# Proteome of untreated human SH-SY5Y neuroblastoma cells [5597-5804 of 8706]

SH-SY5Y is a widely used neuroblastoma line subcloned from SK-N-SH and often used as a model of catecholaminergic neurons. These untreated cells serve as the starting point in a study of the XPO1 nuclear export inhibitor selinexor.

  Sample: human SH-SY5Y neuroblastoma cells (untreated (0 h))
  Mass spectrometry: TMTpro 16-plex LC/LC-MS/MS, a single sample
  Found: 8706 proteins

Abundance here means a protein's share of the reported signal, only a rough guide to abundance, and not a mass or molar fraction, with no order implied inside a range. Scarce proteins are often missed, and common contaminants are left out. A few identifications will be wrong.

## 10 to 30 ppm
gene,protein name
ADNP2,Activity-dependent neuroprotector homeobox protein 2
ANAPC10,Anaphase-promoting complex subunit 10
AP4E1,AP-4 complex subunit epsilon-1
ARID3B,AT-rich interactive domain-containing protein 3B
ARIH2,E3 ubiquitin-protein ligase ARIH2
ARMC1,Armadillo repeat-containing protein 1
ARMCX4,Armadillo repeat-containing X-linked protein 4
ASL,Argininosuccinate lyase
ATF7,Cyclic AMP-dependent transcription factor ATF-7
ATG5,Autophagy protein 5
ATXN3,Ubiquitinyl hydrolase 1
B4DNX8,"cDNA FLJ60744, moderately similar to B-cell lymphoma 9 protein"
B7Z2F5,"cDNA FLJ55918, highly similar to Echinoderm microtubule-associated protein-like 2"
B7Z7D1,Non-specific serine/threonine protein kinase
BAIAP2,BAR/IMD domain-containing adapter protein 2
BUD13,BUD13 homolog
C2CD2L,Phospholipid transfer protein C2CD2L
C3orf33,Protein C3orf33
CAMK1,Calcium/calmodulin-dependent protein kinase type 1
CBR4,3-oxoacyl-[acyl-carrier-protein] reductase
CCDC174,Coiled-coil domain-containing protein 174
CCDC43,Coiled-coil domain-containing protein 43
CCDC93,Coiled-coil domain-containing protein 93
CDC26,Anaphase-promoting complex subunit CDC26
CDC37L1,Hsp90 co-chaperone Cdc37-like 1
CDK17,Cyclin-dependent kinase 17
CDK2AP1,Cyclin-dependent kinase 2-associated protein 1
CELF2,CUGBP Elav-like family member 2
CGRRF1,Cell growth regulator with RING finger domain protein 1
CHSY1,Chondroitin sulfate synthase 1
CKMT2,"Creatine kinase S-type, mitochondrial"
CLEC16A,Protein CLEC16A
CMIP,C-Maf-inducing protein
CNNM1,Metal transporter CNNM1
CNOT11,CCR4-NOT transcription complex subunit 11
COA3,"Cytochrome c oxidase assembly factor 3 homolog, mitochondrial"
COG1,Conserved oligomeric Golgi complex subunit 1
COQ5,"2-methoxy-6-polyprenyl-1,4-benzoquinol methylase, mitochondrial"
CSNK1G1,Non-specific serine/threonine protein kinase
CSNK1G3,Casein kinase I isoform gamma-3
CTIF,CBP80/20-dependent translation initiation factor
CYBC1,Cytochrome b-245 chaperone 1
CYP20A1,Cytochrome P450 20A1
DCP2,m7GpppN-mRNA hydrolase
DEGS1,Sphingolipid delta(4)-desaturase DES1
DIAPH2,Protein diaphanous homolog 2
DLG5,Disks large homolog 5
DNAH5,Dynein axonemal heavy chain 5
DNAJC21,DnaJ homolog subfamily C member 21
DPP7,Dipeptidyl peptidase 2
DPY30,Protein dpy-30 homolog
DYNC2H1,Cytoplasmic dynein 2 heavy chain 1
DZIP3,E3 ubiquitin-protein ligase DZIP3
EAF1,ELL-associated factor 1
EBF3,Transcription factor COE3
EIF1AD,Probable RNA-binding protein EIF1AD
ELAC1,Zinc phosphodiesterase ELAC protein 1
EML2,Echinoderm microtubule-associated protein-like 2
EPHX2,Bifunctional epoxide hydrolase 2
ESCO1,N-acetyltransferase ESCO1
ESPL1,Separin
FAM120B,Constitutive coactivator of peroxisome proliferator-activated receptor gamma
FAM171A1,Protein FAM171A1
FAM171B,Protein FAM171B
FAM40B,"Family with sequence similarity 40, member B"
FERMT1,Fermitin family homolog 1
FKBP1A,Peptidyl-prolyl cis-trans isomerase FKBP1A
FRMD8,FERM domain-containing protein 8
FUCA2,Plasma alpha-L-fucosidase
GAB1,GRB2-associated-binding protein 1
GALK2,N-acetylgalactosamine kinase
GFUS,GDP-L-fucose synthase
GNG4,Guanine nucleotide-binding protein G(I)/G(S)/G(O) subunit gamma-4
GORASP2,Golgi reassembly-stacking protein 2
GPAT4,Glycerol-3-phosphate acyltransferase 4
hCG_40815,"HCG40815, isoform CRA_b"
HOMER3,Homer protein homolog 3
HRAS,GTPase HRas
HSPA13,Heat shock 70 kDa protein 13
ICE2,Little elongation complex subunit 2
IGFBPL1,Insulin-like growth factor-binding protein-like 1
ISL2,Insulin gene enhancer protein ISL-2
JAK3,Tyrosine-protein kinase JAK3
JUNB,Transcription factor JunB
KAT5,Histone acetyltransferase KAT5
KDM8,Bifunctional peptidase and arginyl-hydroxylase JMJD5
KEAP1,Kelch-like ECH-associated protein 1
KIAA0323,"KIAA0323, isoform CRA_a"
KIAA0586,Protein TALPID3
KIAA1143,Uncharacterized protein KIAA1143
KIF13A,Kinesin-like protein KIF13A
KIF27,Kinesin-like protein KIF27
KMT2E,Inactive histone-lysine N-methyltransferase 2E
LARP4,La-related protein 4
LPIN2,Phosphatidate phosphatase LPIN2
LRP6,Low-density lipoprotein receptor-related protein 6
LRRC49,Leucine-rich repeat-containing protein 49
LSR,Lipolysis-stimulated lipoprotein receptor
MAPK14,Mitogen-activated protein kinase 14
MARF1,Meiosis regulator and mRNA stability factor 1
MEAK7,MTOR-associated protein MEAK7
MECP2,Methyl-CpG-binding protein 2
MED26,Mediator of RNA polymerase II transcription subunit 26
METTL9,Protein-L-histidine N-pros-methyltransferase
MMP16,Matrix metalloproteinase-16
MPI,Mannose-6-phosphate isomerase
MRPL22,Large ribosomal subunit protein uL22m
MSANTD4,Myb/SANT-like DNA-binding domain-containing protein 4
MTCL1,Microtubule cross-linking factor 1
MTUS1,Microtubule-associated tumor suppressor 1
MTX2,Metaxin-2
MYCBP,c-Myc-binding protein
N4BP1,NEDD4-binding protein 1
NBDY,Negative regulator of P-body association
NCOA2,Nuclear receptor coactivator 2
NECTIN3,Nectin-3
NEPRO,Nucleolus and neural progenitor protein
NFXL1,NF-X1-type zinc finger protein NFXL1
NOP16,Nucleolar protein 16
NSMCE1,Non-structural maintenance of chromosomes element 1 homolog
OTUD7A,OTU domain-containing protein 7A
PAK4,Serine/threonine-protein kinase PAK 4
PARP10,Protein mono-ADP-ribosyltransferase PARP10
PASK,PAS domain-containing serine/threonine-protein kinase
PBX2,Pre-B-cell leukemia transcription factor 2
PBX3,Pre-B-cell leukemia transcription factor 3
PBXIP1,Pre-B-cell leukemia transcription factor-interacting protein 1
PCDHGC4,Protocadherin gamma-C4
PCMTD2,Protein-L-isoaspartate O-methyltransferase domain-containing protein 2
PDCD7,Programmed cell death protein 7
PDXK,Pyridoxal kinase
PGAP1,GPI inositol-deacylase
PITPNM1,Membrane-associated phosphatidylinositol transfer protein 1
PKD2,Polycystin-2
POLE2,DNA polymerase epsilon subunit 2
PPL,Periplakin
PPP1R11,E3 ubiquitin-protein ligase PPP1R11
PRKAR1B,cAMP-dependent protein kinase type I-beta regulatory subunit
PRKCE,Protein kinase C epsilon type
PSRC1,Proline/serine-rich coiled-coil protein 1
PSTPIP2,Proline-serine-threonine phosphatase-interacting protein 2
Q71U71,Ganglioside-induced differentiation associated protein 1
RC3H2,Roquin-2
RELCH,RAB11-binding protein RELCH
RETREG2,Reticulophagy regulator 2
RFX7,DNA-binding protein RFX7
RIOK3,Serine/threonine-protein kinase RIO3
RMDN2,Regulator of microtubule dynamics protein 2
RNF169,E3 ubiquitin-protein ligase RNF169
RSAD1,"Radical S-adenosyl methionine domain-containing protein 1, mitochondrial"
SCLT1,Sodium channel and clathrin linker 1
SCRN3,SCRN3 protein
SEC14L1,SEC14-like protein 1
SELENON,Selenoprotein N
SENP6,Sentrin-specific protease 6
SERPINB8,Serpin B8
SETD9,SET domain-containing protein 9
SGPP1,Sphingosine-1-phosphate phosphatase 1
SIN3B,Paired amphipathic helix protein Sin3b
SLC12A2,Solute carrier family 12 member 2
SLC7A6,Y+L amino acid transporter 2
SLIT2,Slit homolog 2 protein
SMYD5,Protein-lysine N-trimethyltransferase SMYD5
SNUPN,Snurportin-1
SNX32,Sorting nexin-32
SPATA20,Spermatogenesis-associated protein 20
SPC25,Kinetochore protein Spc25
SPPL2B,Signal peptide peptidase-like 2B
SPRYD4,SPRY domain-containing protein 4
SULF2,Extracellular sulfatase Sulf-2
TADA2A,Transcriptional adapter 2-alpha
TAGLN,Transgelin
TAPT1,Transmembrane anterior posterior transformation protein 1 homolog
TBC1D2B,TBC1 domain family member 2B
TCEA2,Transcription elongation factor A protein 2
TECPR1,Tectonin beta-propeller repeat-containing protein 1
TERF1,Telomeric repeat-binding factor 1
THBS1,Thrombospondin-1
TIMM17B,Mitochondrial import inner membrane translocase subunit Tim17-B
TK1,"Thymidine kinase, cytosolic"
TRAPPC10,Trafficking protein particle complex subunit 10
TRAPPC6A,Trafficking protein particle complex subunit 6A
TRIM16,Tripartite motif-containing protein 16
TRNAU1AP,tRNA selenocysteine 1-associated protein 1
TRPM7,Transient receptor potential cation channel subfamily M member 7
TXNL4B,Thioredoxin-like protein 4B
UBAP2,Ubiquitin-associated protein 2
UBE2Z,Ubiquitin-conjugating enzyme E2 Z
UBE3B,Ubiquitin-protein ligase E3B
UBR2,E3 ubiquitin-protein ligase UBR2
UHRF2,E3 ubiquitin-protein ligase UHRF2
USF2,Upstream stimulatory factor 2
UXT,Protein UXT
VAMP2,Vesicle-associated membrane protein 2
VPS13D,Intermembrane lipid transfer protein VPS13D
WDR35,WD repeat-containing protein 35
ZBTB12,Zinc finger and BTB domain-containing protein 12
ZBTB39,Zinc finger and BTB domain-containing protein 39
ZDHHC5,Palmitoyltransferase ZDHHC5
ZFP37,Zinc finger protein 37 homolog
ZFTRAF1,Zinc finger TRAF-type-containing protein 1
ZHX2,Zinc fingers and homeoboxes protein 2
ZNF148,Zinc finger protein 148
ZNF189,Zinc finger protein 189
ZNF195,Zinc finger protein 195
ZNF594,Zinc finger protein 594
ZNF740,Zinc finger protein 740
ZSCAN29,Zinc finger and SCAN domain-containing protein 29